Oryza sativa Os02g0105200 Acetyltransferase component of pyruvate dehydrogenase complex

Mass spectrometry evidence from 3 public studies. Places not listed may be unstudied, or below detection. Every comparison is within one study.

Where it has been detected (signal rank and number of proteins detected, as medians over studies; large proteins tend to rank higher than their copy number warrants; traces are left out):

cultured cells — #720 of 1900 (1 study)
seed — #1700 of 6000 (1 study)
leaf — #2000 of 7700 (2 studies, 1800 to 2200)